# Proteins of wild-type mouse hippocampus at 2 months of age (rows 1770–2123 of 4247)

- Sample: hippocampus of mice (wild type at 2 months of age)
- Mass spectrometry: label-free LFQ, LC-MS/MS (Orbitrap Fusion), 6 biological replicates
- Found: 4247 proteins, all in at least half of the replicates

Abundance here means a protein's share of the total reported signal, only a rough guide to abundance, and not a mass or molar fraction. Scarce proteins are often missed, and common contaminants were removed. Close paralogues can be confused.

- UBX domain-containing protein 1 (Ubxn1); 35 ppm
- Exocyst complex component 8 (Exoc8); 34 ppm
- Centrosomal protein of 170 kDa protein B (Cep170b); 34 ppm
- Serine/threonine-protein kinase SIK3 (Sik3); 34 ppm
- Serine/threonine-protein kinase B-raf (Braf); 34 ppm
- Splicing factor 3B subunit 1 (Sf3b1); 34 ppm
- Elongation factor Ts, mitochondrial (Tsfm); 34 ppm
- Sterol carrier protein 2 (Scp2); 34 ppm
- Gamma-aminobutyric acid receptor-associated protein-like 2 (Gabarapl2); 34 ppm
- Core histone macro-H2A.2 (Macroh2a2); 34 ppm
- Serine/threonine-protein kinase PAK 3 (Pak3); 34 ppm
- Potassium/sodium hyperpolarization-activated cyclic nucleotide-gated channel 1 (Hcn1); 34 ppm
- Rho GTPase-activating protein 44 (Arhgap44); 34 ppm
- Acyl-coenzyme A thioesterase MBLAC2 (Mblac2); 34 ppm
- Serine/threonine-protein phosphatase 2A catalytic subunit alpha isoform (Ppp2ca); 34 ppm
- Crk-like protein (Crkl); 34 ppm
- Endophilin-B1 (Sh3glb1); 34 ppm
- Stalled ribosome sensor GCN1 (Gcn1); 34 ppm
- Transmembrane protein 132B (Tmem132b); 34 ppm
- Bcl-2-like protein 13 (Bcl2l13); 33 ppm
- Protein-arginine deiminase type-2 (Padi2); 33 ppm
- Hydroxymethylglutaryl-CoA synthase, cytoplasmic (Hmgcs1); 33 ppm
- Ras-related protein Rab-8B (Rab8b); 33 ppm
- Testican-2 (Spock2); 33 ppm
- Target of Myb1 membrane trafficking protein (Tom1); 33 ppm
- SUMO-conjugating enzyme UBC9 (Ube2i); 33 ppm
- Sickle tail protein (Skt); 33 ppm
- Transmembrane emp24 domain-containing protein 7 (Tmed7); 33 ppm
- Inactive phospholipase C-like protein 2 (Plcl2); 33 ppm
- Isoleucine--tRNA ligase, cytoplasmic (Iars1); 33 ppm
- Membrane-associated phosphatidylinositol transfer protein 2 (Pitpnm2); 33 ppm
- 2,4-dienoyl-CoA reductase [(3E)-enoyl-CoA-producing], mitochondrial (Decr1); 33 ppm
- Succinate--CoA ligase [GDP-forming] subunit beta, mitochondrial (Suclg2); 33 ppm
- Secretory carrier-associated membrane protein 3 (Scamp3); 33 ppm
- Cyclin-Y (Ccny); 33 ppm
- NADH-cytochrome b5 reductase 1 (Cyb5r1); 33 ppm
- Aldehyde dehydrogenase family 3 member A2 (Aldh3a2); 33 ppm
- Protein disulfide-isomerase TMX3 (Tmx3); 33 ppm
- Myosin-14 (Myh14); 33 ppm
- Cell cycle and apoptosis regulator protein 2 (Ccar2); 33 ppm
- Polyadenylate-binding protein-interacting protein 1 (Paip1); 33 ppm
- Hyccin 2 (Hycc2); 33 ppm
- Eukaryotic translation initiation factor 4 gamma 3 (Eif4g3); 33 ppm
- Protein phosphatase 1 regulatory subunit 1B (Ppp1r1b); 32 ppm
- Multiple PDZ domain protein (Mpdz); 32 ppm
- Glutamate--cysteine ligase catalytic subunit (Gclc); 32 ppm
- Isobutyryl-CoA dehydrogenase, mitochondrial (Acad8); 32 ppm
- Large ribosomal subunit protein eL42 (Rpl36a); 32 ppm
- Syntaxin-16 (Stx16); 32 ppm
- Adenylosuccinate synthetase isozyme 1 (Adss1); 32 ppm
- Disks large-associated protein 4 (Dlgap4); 32 ppm
- Oxaloacetate tautomerase FAHD1, mitochondrial (Fahd1); 32 ppm
- Synaptonemal complex protein 1 (Sycp1); 32 ppm
- Serine/threonine-protein kinase 24 (Stk24); 32 ppm
- Transferrin receptor protein 1 (Tfrc); 32 ppm
- DnaJ homolog subfamily A member 3, mitochondrial (Dnaja3); 32 ppm
- Coatomer subunit zeta-1 (Copz1); 32 ppm
- Leucine carboxyl methyltransferase 1 (Lcmt1); 32 ppm
- BOS complex subunit NOMO1 (Nomo1); 32 ppm
- Sorbin and SH3 domain-containing protein 2 (Sorbs2); 32 ppm
- Dual specificity mitogen-activated protein kinase kinase 6 (Map2k6); 32 ppm
- Dedicator of cytokinesis protein 3 (Dock3); 32 ppm
- Unconventional myosin-Id (Myo1d); 32 ppm
- Protein SEC13 homolog (Sec13); 32 ppm
- Rab GTPase-binding effector protein 1 (Rabep1); 32 ppm
- Proteasome activator complex subunit 2 (Psme2); 32 ppm
- Large ribosomal subunit protein eL38 (Rpl38); 32 ppm
- MARCKS-related protein (Marcksl1); 32 ppm
- Splicing factor U2AF 65 kDa subunit (U2af2); 32 ppm
- Heat shock 70 kDa protein 12B (Hspa12b); 31 ppm
- MICOS complex subunit MIC13 (Micos13); 31 ppm
- Endophilin-A3 (Sh3gl3); 31 ppm
- Transmembrane protein 33 (Tmem33); 31 ppm
- Enoyl-[acyl-carrier-protein] reductase, mitochondrial (Mecr); 31 ppm
- Synaptotagmin-3 (Syt3); 31 ppm
- Ran GTPase-activating protein 1 (Rangap1); 31 ppm
- ADP-ribosylation factor 6 (Arf6); 31 ppm
- Adenylosuccinate lyase (Adsl); 31 ppm
- Copine-1 (Cpne1); 31 ppm
- Cytochrome b5 (Cyb5a); 31 ppm
- RNA-binding protein Ro60 (RO60); 31 ppm
- Pre-rRNA-processing protein TSR2 homolog (Tsr2); 31 ppm
- Acyl-protein thioesterase 1 (Lypla1); 31 ppm
- Serine beta-lactamase-like protein LACTB, mitochondrial (Lactb); 31 ppm
- Mitochondrial pyruvate carrier 1 (Mpc1); 31 ppm
- Armadillo repeat-containing protein 6 (Armc6); 31 ppm
- WD repeat-containing protein 48 (Wdr48); 31 ppm
- Delta-1-pyrroline-5-carboxylate dehydrogenase, mitochondrial (Aldh4a1); 31 ppm
- Gamma-aminobutyric acid receptor subunit beta-3 (Gabrb3); 31 ppm
- ATP-binding cassette sub-family D member 3 (Abcd3); 31 ppm
- Protein shisa-7 (Shisa7); 31 ppm
- Maleylacetoacetate isomerase (Gstz1); 31 ppm
- MAGUK p55 subfamily member 3 (Mpp3); 31 ppm
- Plakophilin-4 (Pkp4); 31 ppm
- Tyrosine-protein kinase Fyn (Fyn); 30 ppm
- Magnesium-dependent phosphatase 1 (Mdp1); 30 ppm
- Complement C1q subcomponent subunit B (C1qb); 30 ppm
- EARP and GARP complex-interacting protein 1 (Eipr1); 30 ppm
- Rap1 GTPase-activating protein 2 (Rap1gap2); 30 ppm
- Prefoldin subunit 2 (Pfdn2); 30 ppm
- Lysophospholipase D GDPD1 (Gdpd1); 30 ppm
- Kinesin-like protein KIF20B (Kif20b); 30 ppm
- Neuroligin-2 (Nlgn2); 30 ppm
- DNA repair nuclease/redox regulator APEX1 (Apex1); 30 ppm
- m7GpppX diphosphatase (Dcps); 30 ppm
- Titin (Ttn); 30 ppm
- Secernin-3 (Scrn3); 30 ppm
- Nectin-1 (Nectin1); 30 ppm
- NFU1 iron-sulfur cluster scaffold homolog, mitochondrial (Nfu1); 30 ppm
- Trafficking protein particle complex subunit 6B (Trappc6b); 30 ppm
- Histone H1.2 (H1-2); 30 ppm
- Adenine phosphoribosyltransferase (Aprt); 30 ppm
- Ras-related protein Rab-39B (Rab39b); 30 ppm
- Eukaryotic translation initiation factor 2 subunit 2 (Eif2s2); 30 ppm
- Translin-associated protein X (Tsnax); 30 ppm
- Copine-5 (Cpne5); 30 ppm
- H2B.U histone 2 (H2bu2/H2bc26/H2bc21); 30 ppm
- Mothers against decapentaplegic homolog 3 (Smad3/Smad2); 29 ppm
- Seizure 6-like protein 2 (Sez6l2); 29 ppm
- Phosphatidylinositol-3-phosphate phosphatase MTMR1 (Mtmr1); 29 ppm
- Pyrroline-5-carboxylate reductase 3 (Pycr3); 29 ppm
- Exocyst complex component 6B (Exoc6b); 29 ppm
- Echinoderm microtubule-associated protein-like 2 (Eml2); 29 ppm
- GTP-binding protein Di-Ras1 (Diras1); 29 ppm
- Armadillo repeat-containing protein 10 (Armc10); 29 ppm
- Traf2 and NCK-interacting protein kinase (Tnik); 29 ppm
- Phosphatidylserine lipase ABHD16A (Abhd16a); 29 ppm
- Syntenin-1 (Sdcbp); 29 ppm
- BolA-like protein 2 (Bola2); 29 ppm
- Kinesin-like protein KIF3A (Kif3a); 29 ppm
- Laminin subunit gamma-1 (Lamc1); 29 ppm
- ADP-ribosylation factor-like protein 6-interacting protein 1 (Arl6ip1); 29 ppm
- Programmed cell death protein 10 (Pdcd10); 29 ppm
- Kinesin-like protein KIF3B (Kif3b); 29 ppm
- WD repeat-containing protein 44 (Wdr44); 29 ppm
- Vacuolar protein sorting-associated protein 53 homolog (Vps53); 29 ppm
- NAD kinase 2, mitochondrial (Nadk2); 29 ppm
- Arf-GAP with GTPase, ANK repeat and PH domain-containing protein 1 (Agap1); 29 ppm
- PH and SEC7 domain-containing protein 1 (Psd); 29 ppm
- ATP-dependent Clp protease proteolytic subunit, mitochondrial (Clpp); 29 ppm
- Golgi reassembly-stacking protein 2 (Gorasp2); 29 ppm
- WD repeat and FYVE domain-containing protein 1 (Wdfy1); 29 ppm
- Dehydrogenase/reductase SDR family member 1 (Dhrs1); 28 ppm
- WAS/WASL-interacting protein family member 3 (Wipf3); 28 ppm
- [Pyruvate dehydrogenase (acetyl-transferring)] kinase isozyme 1, mitochondrial (Pdk1); 28 ppm
- RAC-gamma serine/threonine-protein kinase (Akt3); 28 ppm
- Lambda-crystallin homolog (Cryl1); 28 ppm
- Cleavage and polyadenylation specificity factor subunit 5 (Nudt21); 28 ppm
- Cytohesin-2 (Cyth2); 28 ppm
- Hyaluronan and proteoglycan link protein 4 (Hapln4); 28 ppm
- Guanylate kinase (Guk1); 28 ppm
- Calcium uptake protein 3, mitochondrial (Micu3); 28 ppm
- Spermine synthase (Sms); 28 ppm
- BTB/POZ domain-containing protein KCTD4 (Kctd4); 28 ppm
- Actin nucleation-promoting factor WASL (Wasl); 28 ppm
- Anamorsin (Ciapin1); 28 ppm
- Cytoplasmic dynein 2 heavy chain 1 (Dync2h1); 28 ppm
- Aspartoacylase (Aspa); 28 ppm
- 26S proteasome non-ATPase regulatory subunit 9 (Psmd9); 28 ppm
- Sacsin (Sacs); 28 ppm
- Disco-interacting protein 2 homolog B (Dip2b); 28 ppm
- Estradiol 17-beta-dehydrogenase 11 (Hsd17b11); 28 ppm
- Proline-rich transmembrane protein 3 (Prrt3); 28 ppm
- Phosphoribosylformylglycinamidine synthase (Pfas); 28 ppm
- Microtubule-associated protein 1S (Map1s); 28 ppm
- PRA1 family protein 2 (Praf2); 28 ppm
- Nucleoprotein TPR (Tpr); 28 ppm
- Guanine nucleotide-binding protein subunit beta-4 (Gnb4); 27 ppm
- Flavin reductase (NADPH) (Blvrb); 27 ppm
- Capping protein, Arp2/3 and myosin-I linker protein 2 (Carmil2); 27 ppm
- Alpha-1-antitrypsin 1-5 (Serpina1e); 27 ppm
- Endoplasmic reticulum-Golgi intermediate compartment protein 1 (Ergic1); 27 ppm
- Catechol O-methyltransferase domain-containing protein 1 (Comtd1); 27 ppm
- Protein VAC14 homolog (Vac14); 27 ppm
- Protein phosphatase 1 regulatory subunit 29 (Elfn2); 27 ppm
- Mitochondrial chaperone BCS1 (Bcs1l); 27 ppm
- ELAV-like protein 3 (Elavl3); 27 ppm
- KIF-binding protein (Kifbp); 27 ppm
- Serine/threonine-protein kinase 32C (Stk32c); 27 ppm
- Polycystin-1-like protein 2 (Pkd1l2); 27 ppm
- Endoplasmic reticulum junction formation protein lunapark (Lnpk); 27 ppm
- Prefoldin subunit 6 (Pfdn6); 27 ppm
- Protein phosphatase 1 regulatory subunit 21 (Ppp1r21); 27 ppm
- Glucosamine-6-phosphate deaminase 1 (Gnpda1); 27 ppm
- Persulfide dioxygenase ETHE1, mitochondrial (Ethe1); 27 ppm
- FAS-associated factor 2 (Faf2); 27 ppm
- Ras-related protein Rab-12 (Rab12); 27 ppm
- Rab GTPase-activating protein 1 (Rabgap1); 27 ppm
- Adenosine 5'-monophosphoramidase HINT3 (Hint3); 27 ppm
- Zinc finger ZZ-type and EF-hand domain-containing protein 1 (Zzef1); 27 ppm
- Mitochondrial adenyl nucleotide antiporter SLC25A25 (Slc25a25); 27 ppm
- Ketosamine-3-kinase (Fn3krp); 27 ppm
- Centrosomal protein of 170 kDa (Cep170); 27 ppm
- Neurolysin, mitochondrial (Nln); 27 ppm
- ADP-ribosylation factor-like protein 1 (Arl1); 27 ppm
- Eukaryotic translation initiation factor 3 subunit I (Eif3i); 27 ppm
- Protein FAM136A (Fam136a); 26 ppm
- Neuritin (Nrn1); 26 ppm
- Prenylcysteine oxidase 1-like (Pcyox1l); 26 ppm
- Focal adhesion kinase 1 (Ptk2); 26 ppm
- mRNA cap guanine-N(7) methyltransferase (Rnmt); 26 ppm
- Phosphoribosyl pyrophosphate synthase-associated protein 1 (Prpsap1); 26 ppm
- Calcium/calmodulin-dependent protein kinase kinase 1 (Camkk1); 26 ppm
- Gamma-aminobutyric acid receptor subunit alpha-2 (Gabra2); 26 ppm
- Cysteine--tRNA ligase, cytoplasmic (Cars1); 26 ppm
- Oxysterol-binding protein-related protein 8 (Osbpl8); 26 ppm
- Guanine nucleotide-binding protein G(I)/G(S)/G(O) subunit gamma-13 (Gng13); 26 ppm
- Poly(U)-binding-splicing factor PUF60 (Puf60); 26 ppm
- Methylmalonyl-CoA mutase, mitochondrial (Mmut); 26 ppm
- Synaptotagmin-12 (Syt12); 26 ppm
- Disks large-associated protein 2 (Dlgap2); 26 ppm
- Palmitoyl thioesterase CPT1C (Cpt1c); 26 ppm
- Serine/threonine-protein phosphatase 6 catalytic subunit (Ppp6c); 26 ppm
- Dynein light chain Tctex-type 3 (Dynlt3); 26 ppm
- Arf-GAP domain and FG repeat-containing protein 1 (Agfg1); 26 ppm
- RNA-binding protein 14 (Rbm14); 26 ppm
- BCAS3 microtubule associated cell migration factor (Bcas3); 26 ppm
- Ciliary neurotrophic factor receptor subunit alpha (Cntfr); 26 ppm
- Argininosuccinate lyase (Asl); 26 ppm
- GTP-binding protein Rheb (Rheb); 26 ppm
- E3 ubiquitin-protein ligase NEDD4 (Nedd4); 26 ppm
- Arylsulfatase B (Arsb); 26 ppm
- Sal-like protein 3 (Sall3); 26 ppm
- Kynurenine--oxoglutarate transaminase 1 (Kyat1); 26 ppm
- 1-phosphatidylinositol 4,5-bisphosphate phosphodiesterase eta-2 (Plch2); 26 ppm
- CD9 antigen (Cd9); 26 ppm
- BR serine/threonine kinase 2 (Brsk2); 26 ppm
- ADP-ribosylation factor 1 (Arf1); 26 ppm
- Large ribosomal subunit protein eL34 (Rpl34); 25 ppm
- Glutathione synthetase (Gss); 25 ppm
- UPF0606 protein KIAA1549 (Kiaa1549); 25 ppm
- Peflin (Pef1); 25 ppm
- Bifunctional epoxide hydrolase 2 (Ephx2); 25 ppm
- Isopentenyl-diphosphate Delta-isomerase 1 (Idi1); 25 ppm
- Mitochondrial uncoupling protein 4 (Slc25a27); 25 ppm
- Ectonucleoside triphosphate diphosphohydrolase 2 (Entpd2); 25 ppm
- Myelin-associated oligodendrocyte basic protein (Mobp); 25 ppm
- Protein tweety homolog 3 (Ttyh3); 25 ppm
- Nucleolar protein 3 (Nol3); 25 ppm
- Cation-dependent mannose-6-phosphate receptor (M6pr); 25 ppm
- Calcium-dependent secretion activator 2 (Cadps2); 25 ppm
- Bis(5'-nucleosyl)-tetraphosphatase [asymmetrical] (Nudt2); 25 ppm
- Small nuclear ribonucleoprotein F (Snrpf); 25 ppm
- Uncharacterized protein KIAA1671 (Kiaa1671); 25 ppm
- PiggyBac transposable element-derived protein 5 (Pgbd5); 25 ppm
- Annexin A11 (Anxa11); 25 ppm
- Charged multivesicular body protein 7 (Chmp7); 25 ppm
- Late secretory pathway protein AVL9 homolog (Avl9); 25 ppm
- BOS complex subunit NCLN (Ncln); 25 ppm
- Serine/threonine-protein phosphatase 2A 56 kDa regulatory subunit alpha isoform (Ppp2r5a); 25 ppm
- Ubiquitin-like-conjugating enzyme ATG3 (Atg3); 25 ppm
- Huntingtin-interacting protein 1-related protein (Hip1r); 25 ppm
- Prefoldin subunit 1 (Pfdn1); 25 ppm
- Serine/threonine-protein kinase TAO1 (Taok1); 25 ppm
- Protein FAM98B (Fam98b); 25 ppm
- Guanine nucleotide-binding protein G(I)/G(S)/G(O) subunit gamma-4 (Gng4); 25 ppm
- Thioredoxin-related transmembrane protein 2 (Tmx2); 25 ppm
- Mitochondrial fission regulator 1-like (Mtfr1l); 25 ppm
- Ester hydrolase C11orf54 homolog (Q91V76); 24 ppm
- Glutamate--cysteine ligase regulatory subunit (Gclm); 24 ppm
- STE20-like serine/threonine-protein kinase (Slk); 24 ppm
- Calcium uptake protein 1, mitochondrial (Micu1); 24 ppm
- Vesicular glutamate transporter 2 (Slc17a6); 24 ppm
- Protein shisa-6 (Shisa6); 24 ppm
- Large ribosomal subunit protein eL43 (Rpl37a); 24 ppm
- Mitochondrial import inner membrane translocase subunit TIM50 (Timm50); 24 ppm
- NAD-dependent malic enzyme, mitochondrial (Me2); 24 ppm
- Myeloid-associated differentiation marker (Myadm); 24 ppm
- Threonine--tRNA ligase 2, cytoplasmic (Tars3); 24 ppm
- Thioredoxin domain-containing protein 17 (Txndc17); 24 ppm
- WD repeat domain phosphoinositide-interacting protein 2 (Wipi2); 24 ppm
- Target of rapamycin complex subunit LST8 (Mlst8); 24 ppm
- Sortilin (Sort1); 24 ppm
- Immunoglobulin superfamily member 21 (Igsf21); 24 ppm
- Voltage-dependent L-type calcium channel subunit beta-3 (Cacnb3); 24 ppm
- Polypyrimidine tract-binding protein 1 (Ptbp1); 24 ppm
- Prostaglandin E synthase 2 (Ptges2); 24 ppm
- Clathrin interactor 1 (Clint1); 24 ppm
- Coatomer subunit epsilon (Cope); 24 ppm
- Single-stranded DNA-binding protein, mitochondrial (Ssbp1); 24 ppm
- Glutathione peroxidase 1 (Gpx1); 24 ppm
- Phospholipid phosphatase-related protein type 2 (Plppr2); 24 ppm
- Transmembrane protein 11, mitochondrial (Tmem11); 24 ppm
- Epoxide hydrolase 1 (Ephx1); 24 ppm
- Methylosome protein WDR77 (Wdr77); 24 ppm
- Malectin (Mlec); 24 ppm
- E3 ubiquitin-protein ligase RBX1 (Rbx1); 24 ppm
- Exocyst complex component 3 (Exoc3); 23 ppm
- 1-acyl-sn-glycerol-3-phosphate acyltransferase alpha (Agpat1); 23 ppm
- Serine/threonine-protein kinase LMTK3 (Lmtk3); 23 ppm
- Dystonin (Dst); 23 ppm
- Catalase (Cat); 23 ppm
- 55 kDa erythrocyte membrane protein (Mpp1); 23 ppm
- Protein S100-A13 (S100a13); 23 ppm
- Calponin-3 (Cnn3); 23 ppm
- Diphosphoinositol polyphosphate phosphohydrolase 3-beta (Nudt11/Nudt10/Nudt4); 23 ppm
- Eukaryotic translation initiation factor 3 subunit E (Eif3e); 23 ppm
- Protein LYRIC (Mtdh); 23 ppm
- COMM domain-containing protein 9 (Commd9); 23 ppm
- Putative hydrolase DDAH2 (Ddah2); 23 ppm
- Heterogeneous nuclear ribonucleoprotein F (Hnrnpf); 23 ppm
- Ras-related GTP-binding protein C (Rragc/Rragd); 23 ppm
- Iron-sulfur clusters transporter ABCB7, mitochondrial (Abcb7); 23 ppm
- Catenin alpha-1 (Ctnna1); 23 ppm
- DnaJ homolog subfamily B member 4 (Dnajb4); 23 ppm
- Apoptosis inhibitor 5 (Api5); 23 ppm
- Protein CDV3 (Cdv3); 23 ppm
- N-terminal EF-hand calcium-binding protein 1 (Necab1); 23 ppm
- Laminin subunit beta-2 (Lamb2); 23 ppm
- Rho GTPase-activating protein 39 (Arhgap39); 23 ppm
- Contactin-2 (Cntn2); 23 ppm
- Eukaryotic translation initiation factor 3 subunit H (Eif3h); 23 ppm
- NHP2-like protein 1 (Snu13); 23 ppm
- ER membrane protein complex subunit 1 (Emc1); 22 ppm
- Sphingomyelin phosphodiesterase 3 (Smpd3); 22 ppm
- Lethal(2) giant larvae protein homolog 1 (Llgl1); 22 ppm
- Vacuolar protein sorting-associated protein 28 homolog (Vps28); 22 ppm
- Small nuclear ribonucleoprotein E (Snrpe); 22 ppm
- Vacuolar protein sorting-associated protein 4A (Vps4a); 22 ppm
- Transmembrane emp24 domain-containing protein 2 (Tmed2); 22 ppm
- Coiled-coil domain-containing protein 177 (Ccdc177); 22 ppm
- Protein arginine N-methyltransferase 5 (Prmt5); 22 ppm
- Scaffold attachment factor B1 (Safb); 22 ppm
- Thioredoxin, mitochondrial (Txn2); 22 ppm
- Radixin (Rdx); 22 ppm
- Ubiquitin carboxyl-terminal hydrolase 46 (Usp46); 22 ppm
- Ras-related protein M-Ras (Mras); 22 ppm
- Desmoplakin (Dsp); 22 ppm
- Complement C1q subcomponent subunit A (C1qa); 22 ppm
- Ubiquitin carboxyl-terminal hydrolase 15 (Usp15); 22 ppm
- Heterogeneous nuclear ribonucleoprotein H3 (Hnrnph3); 22 ppm
- Alpha-1-syntrophin (Snta1); 22 ppm
- Calsyntenin-1 (Clstn1); 22 ppm
- Brain-enriched guanylate kinase-associated protein (Begain); 22 ppm
- SH3 domain-binding glutamic acid-rich-like protein 2 (Sh3bgrl2); 22 ppm
- BTB/POZ domain-containing protein 17 (Btbd17); 22 ppm
- NEDD8-activating enzyme E1 catalytic subunit (Uba3); 22 ppm
- Retinol dehydrogenase 14 (Rdh14); 22 ppm
- Cullin-4B (Cul4b); 22 ppm
- Atlastin-2 (Atl2); 22 ppm
- Ubiquitin carboxyl-terminal hydrolase isozyme L5 (Uchl5); 22 ppm
- PITH domain-containing protein 1 (Pithd1); 22 ppm
- Diacylglycerol kinase epsilon (Dgke); 22 ppm
- Protein Shroom2 (Shroom2); 22 ppm
- Protein S100-A6 (S100a6); 22 ppm
- ERI1 exoribonuclease 3 (Eri3); 22 ppm
- Diacylglycerol lipase-alpha (Dagla); 22 ppm
- Cleavage and polyadenylation specificity factor subunit 6 (Cpsf6); 22 ppm
- Mitochondrial import receptor subunit TOM20 homolog (Tomm20); 22 ppm
- Triacylglycerol hydrolase DDHD2 (Ddhd2); 22 ppm
- Glutamine--tRNA ligase (Qars1); 21 ppm
- MAP6 domain-containing protein 1 (Map6d1); 21 ppm
- Glutaryl-CoA dehydrogenase, mitochondrial (Gcdh); 21 ppm
- RNA-binding protein EWS (Ewsr1); 21 ppm